== Arabidopsis thaliana OSB3, Protein OSB3, chloroplastic/mitochondrial ==

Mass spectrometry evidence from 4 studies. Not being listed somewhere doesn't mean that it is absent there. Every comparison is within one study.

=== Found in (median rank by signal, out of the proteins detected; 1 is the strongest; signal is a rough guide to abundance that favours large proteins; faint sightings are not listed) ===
- mature pollen  no. 1900 of 3700 (1 study)
- whole plant  no. 5200 of 8500 (2 studies, 4400 to 6100)

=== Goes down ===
- nitrogen starvation vs control with nitrogen, in Arabidopsis thaliana Col-0 plants: 3.1-fold (n=4)
- nitrogen starvation vs control with nitrogen, in atg5 knockout, in Arabidopsis thaliana plants: 1.8-fold (n=4)

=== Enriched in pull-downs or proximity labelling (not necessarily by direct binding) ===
- AtGRP7 RNA-bait pull-down vs empty beads, in pull-downs with beads from nucleoplasmic protein extract of Arabidopsis thaliana: 5.4-fold (n=4)